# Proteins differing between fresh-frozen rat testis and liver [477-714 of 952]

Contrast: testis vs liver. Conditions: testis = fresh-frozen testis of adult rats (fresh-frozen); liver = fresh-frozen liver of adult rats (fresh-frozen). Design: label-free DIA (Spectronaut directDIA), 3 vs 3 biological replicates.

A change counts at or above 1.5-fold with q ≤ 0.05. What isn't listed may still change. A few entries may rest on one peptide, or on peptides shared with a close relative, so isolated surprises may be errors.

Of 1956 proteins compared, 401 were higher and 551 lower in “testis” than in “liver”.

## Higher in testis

| gene | fold | q |
| --- | --- | --- |
| Dpp7 | 2.5-fold | 0.04 |
| Sri | 2.5-fold | 0.01 |
| Pabpc1 | 2.5-fold | 0.02 |
| Ptges3 | 2.5-fold | 0.03 |
| Ahcyl1 | 2.5-fold | 0.04 |
| Safb | 2.5-fold | 0.02 |
| Set | 2.5-fold | 0.005 |
| Anxa5 | 2.5-fold | 0.005 |
| Pafah1b1 | 2.5-fold | 0.02 |
| Hnrnpf | 2.5-fold | 0.007 |
| Tardbp | 2.5-fold | 0.01 |
| Cct8 | 2.5-fold | 0.03 |
| Rab11b | 2.5-fold | 0.01 |
| Kpna2 | 2.5-fold | 0.04 |
| Get3 | 2.5-fold | 0.02 |
| Hnrnpl | 2.4-fold | 0.01 |
| Tcp1 | 2.4-fold | 0.04 |
| Kctd12 | 2.4-fold | 0.009 |
| Api5 | 2.4-fold | 0.02 |
| Puf60 | 2.4-fold | 0.007 |
| Snrpd2 | 2.4-fold | 0.009 |
| Cct4 | 2.4-fold | 0.04 |
| Stx12 | 2.4-fold | 0.007 |
| Mycbp | 2.4-fold | 0.01 |
| Cct5 | 2.4-fold | 0.03 |
| Snrnp200 | 2.4-fold | 0.01 |
| Snrnp70 | 2.4-fold | 0.01 |
| Srsf5 | 2.4-fold | 0.04 |
| Ssb | 2.4-fold | 0.02 |
| Usp39 | 2.4-fold | 0.02 |
| Rbm8a | 2.4-fold | 0.009 |
| Cse1l | 2.4-fold | 0.02 |
| Dync1i2 | 2.3-fold | 0.01 |
| Arl8b | 2.3-fold | 0.006 |
| Nudc | 2.3-fold | 0.04 |
| Niban1 | 2.3-fold | 0.03 |
| Ywhae | 2.3-fold | 0.02 |
| Rbmxl1 | 2.3-fold | 0.04 |
| Tmed4 | 2.3-fold | 0.02 |
| Zyx | 2.3-fold | 0.007 |
| Sntb2 | 2.3-fold | 0.02 |
| Ddx6 | 2.3-fold | 0.02 |
| Skp1 | 2.3-fold | 0.02 |
| Gng12 | 2.3-fold | 0.03 |
| Sf3b3 | 2.3-fold | 0.02 |
| Hnrnpll | 2.3-fold | 0.02 |
| Sirt2 | 2.3-fold | 0.05 |
| Gsta6 | 2.3-fold | 0.03 |
| Hnrnph1 | 2.3-fold | 0.01 |
| Vamp3 | 2.3-fold | 0.03 |
| Eif4e | 2.3-fold | 0.01 |
| Cap1 | 2.3-fold | 0.007 |
| Marcks | 2.3-fold | 0.02 |
| Dhx9 | 2.3-fold | 0.01 |
| Capza1 | 2.3-fold | 0.008 |
| Rala | 2.3-fold | 0.01 |
| Naa15 | 2.3-fold | 0.01 |
| Hdac1 | 2.3-fold | 0.03 |
| Cct3 | 2.2-fold | 0.04 |
| Prkar1a | 2.2-fold | 0.03 |
| Tagln | 2.2-fold | 0.008 |
| Hnrnpr | 2.2-fold | 0.01 |
| Ube2n | 2.2-fold | 0.02 |
| Gnb1 | 2.2-fold | 0.009 |
| Hnrnpd | 2.2-fold | 0.02 |
| Me1 | 2.2-fold | 0.009 |
| Dync1li1 | 2.2-fold | 0.03 |
| Tubb4a | 2.2-fold | 0.02 |
| Srsf1 | 2.2-fold | 0.02 |
| Otub1 | 2.2-fold | 0.02 |
| Ccar2 | 2.2-fold | 0.01 |
| Ddx39b | 2.2-fold | 0.02 |
| Cops2 | 2.2-fold | 0.04 |
| Rangap1 | 2.2-fold | 0.01 |
| H4c2 | 2.2-fold | 0.01 |
| Prpf19 | 2.2-fold | 0.02 |
| Mapk1 | 2.2-fold | 0.02 |
| Elob-ps4 | 2.2-fold | 0.04 |
| Srsf7 | 2.2-fold | 0.02 |
| Eif4a3 | 2.1-fold | 0.02 |
| Col18a1 | 2.1-fold | 0.008 |
| Sf3a3 | 2.1-fold | 0.01 |
| Ywhab | 2.1-fold | 0.01 |
| Acin1 | 2.1-fold | 0.02 |
| Hbs1l | 2.1-fold | 0.02 |
| Eif4g2 | 2.1-fold | 0.02 |
| Gsn | 2.1-fold | 0.02 |
| Cct7 | 2.1-fold | 0.04 |
| Ap2b1 | 2.1-fold | 0.04 |
| Kpnb1 | 2.1-fold | 0.02 |
| Snrpa | 2.1-fold | 0.02 |
| U2af2 | 2.1-fold | 0.03 |
| Scamp1 | 2.1-fold | 0.01 |
| Sf3b1 | 2.1-fold | 0.02 |
| Apex1 | 2.1-fold | 0.02 |
| Elavl1 | 2.1-fold | 0.02 |
| Sdf4 | 2.1-fold | 0.02 |
| Ap2a1 | 2.1-fold | 0.04 |
| Abcf1 | 2.1-fold | 0.04 |
| Pin1 | 2.1-fold | 0.02 |
| Gnai2 | 2.1-fold | 0.008 |
| Ufd1 | 2.1-fold | 0.02 |
| Stim1 | 2.1-fold | 0.02 |
| Srrm2 | 2.1-fold | 0.01 |
| Pitpna | 2.1-fold | 0.009 |
| Mcat | 2.1-fold | 0.03 |
| Capg | 2.1-fold | 0.03 |
| Pa2g4 | 2-fold | 0.01 |
| Dctn1 | 2-fold | 0.01 |
| Arl1 | 2-fold | 0.02 |
| Gmfb | 2-fold | 0.03 |
| Yes1 | 2-fold | 0.04 |
| Tbcb | 2-fold | 0.02 |
| Eif4a2 | 2-fold | 0.04 |
| Fkbp5 | 2-fold | 0.04 |
| Prdx2 | 2-fold | 0.02 |
| Kif5b | 2-fold | 0.01 |

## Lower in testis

| gene | fold | q |
| --- | --- | --- |
| Galm | 3.2-fold | 0.02 |
| Dbt | 3.2-fold | 0.005 |
| Hspe1 | 3.1-fold | 0.004 |
| Pdha1 | 3.1-fold | 0.03 |
| Acadsb | 3.1-fold | 0.03 |
| Maoa | 3.1-fold | 0.003 |
| Acox1 | 3.1-fold | 0.01 |
| Slc25a12 | 3.1-fold | 0.003 |
| Pccb | 3.1-fold | 0.005 |
| Hdlbp | 3.1-fold | 0.02 |
| Aldh9a1 | 3.1-fold | 0.01 |
| Mdp1 | 3.1-fold | 0.01 |
| Nherf1 | 3-fold | 0.007 |
| Mlycd | 3-fold | 0.006 |
| Slc25a10 | 3-fold | 0.005 |
| Dhfr | 3-fold | 0.006 |
| Nme3 | 3-fold | 0.01 |
| Sfxn1 | 3-fold | 0.007 |
| Tmed5 | 3-fold | 0.01 |
| Epb41 | 3-fold | 0.03 |
| Gstt2 | 3-fold | 0.01 |
| Cmpk1 | 3-fold | 0.01 |
| Txn2 | 3-fold | 0.003 |
| Xylb | 3-fold | 0.01 |
| Hba-a1 | 3-fold | 0.01 |
| Hsd11b1 | 2.9-fold | 0.01 |
| Slc4a1 | 2.9-fold | 0.01 |
| Acad11 | 2.9-fold | 0.005 |
| Tkt | 2.9-fold | 0.03 |
| Rrbp1 | 2.9-fold | 0.02 |
| Acsf3 | 2.9-fold | 0.04 |
| Rbp4 | 2.9-fold | 0.008 |
| Anxa3 | 2.9-fold | 0.02 |
| Entpd5 | 2.9-fold | 0.02 |
| Mdh2 | 2.9-fold | 0.009 |
| Ndufb11 | 2.8-fold | 0.02 |
| Shmt1 | 2.8-fold | 0.007 |
| Alad | 2.8-fold | 0.005 |
| Pdlim1 | 2.8-fold | 0.04 |
| Lactb | 2.8-fold | 0.005 |
| Adi1 | 2.8-fold | 0.01 |
| Cycs | 2.8-fold | 0.006 |
| Lman1 | 2.8-fold | 0.008 |
| Cpox | 2.8-fold | 0.004 |
| Prdx5 | 2.8-fold | 0.04 |
| Dlst | 2.8-fold | 0.006 |
| Apoa2 | 2.7-fold | 0.02 |
| Htra2 | 2.7-fold | 0.007 |
| Apmap | 2.7-fold | 0.005 |
| Retsat | 2.7-fold | 0.004 |
| Hibadh | 2.7-fold | 0.004 |
| Txnrd2 | 2.7-fold | 0.009 |
| Mmut | 2.7-fold | 0.03 |
| Kgd4 | 2.7-fold | 0.004 |
| Hsd17b4 | 2.7-fold | 0.007 |
| Snd1 | 2.7-fold | 0.02 |
| Pcyt2 | 2.7-fold | 0.004 |
| C5h1orf50 | 2.7-fold | 0.01 |
| Nat1 | 2.7-fold | 0.03 |
| Sfxn1 | 2.7-fold | 0.03 |
| Glyctk | 2.7-fold | 0.02 |
| Coq9 | 2.7-fold | 0.007 |
| Scrn3 | 2.7-fold | 0.03 |
| Got1 | 2.6-fold | 0.009 |
| Hibch | 2.6-fold | 0.006 |
| P56571 | 2.6-fold | 0.005 |
| Oplah | 2.6-fold | 0.007 |
| Mcfd2 | 2.6-fold | 0.01 |
| Blvrb | 2.6-fold | 0.007 |
| Mecr | 2.6-fold | 0.01 |
| Lrrc59 | 2.5-fold | 0.02 |
| Sdhb | 2.5-fold | 0.005 |
| Mccc1 | 2.5-fold | 0.005 |
| Tmem126a | 2.5-fold | 0.03 |
| Mtdh | 2.5-fold | 0.009 |
| Ethe1 | 2.5-fold | 0.009 |
| Gclm | 2.5-fold | 0.005 |
| L3hypdh | 2.5-fold | 0.03 |
| Hba-a3 | 2.5-fold | 0.02 |
| Fkbp8 | 2.5-fold | 0.02 |
| Xdh | 2.4-fold | 0.02 |
| Pgk1 | 2.4-fold | 0.01 |
| Dhcr7 | 2.4-fold | 0.007 |
| Atp5pf | 2.4-fold | 0.007 |
| Apoo | 2.4-fold | 0.05 |
| Atp5f1c | 2.4-fold | 0.007 |
| Tmt1a | 2.4-fold | 0.03 |
| Atp5f1a | 2.4-fold | 0.007 |
| Fxyd1 | 2.4-fold | 0.04 |
| Atp5pd | 2.4-fold | 0.007 |
| Psme1 | 2.3-fold | 0.02 |
| Gstm1 | 2.3-fold | 0.03 |
| Lactb2 | 2.3-fold | 0.009 |
| Dld | 2.3-fold | 0.009 |
| Ech1 | 2.3-fold | 0.007 |
| Ndufb3 | 2.3-fold | 0.01 |
| Mccc2 | 2.3-fold | 0.007 |
| Sdha | 2.3-fold | 0.007 |
| Atp5f1b | 2.3-fold | 0.008 |
| Sorbs2 | 2.3-fold | 0.03 |
| Mdh1 | 2.3-fold | 0.01 |
| Pdxk | 2.3-fold | 0.008 |
| Cox7a2l | 2.2-fold | 0.04 |
| Ca1 | 2.2-fold | 0.01 |
| Ssr4 | 2.2-fold | 0.02 |
| Timm13 | 2.2-fold | 0.009 |
| Ilvbl | 2.2-fold | 0.01 |
| Tars1 | 2.2-fold | 0.007 |
| Letm1 | 2.2-fold | 0.02 |
| LOC100361008 | 2.2-fold | 0.03 |
| Atp5po | 2.2-fold | 0.008 |
| Pnp | 2.2-fold | 0.03 |
| Macrod1 | 2.2-fold | 0.01 |
| Dnajc3 | 2.2-fold | 0.009 |
| Ndufs6 | 2.1-fold | 0.008 |
| Acad10 | 2.1-fold | 0.01 |
| Ssr1 | 2.1-fold | 0.01 |

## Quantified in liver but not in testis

| symbol | replicates detected |
| --- | --- |
| Mcpt8 | 3/3 |
| Lratd2 | 3/3 |
| Pkp2 | 3/3 |
| Abcg2 | 3/3 |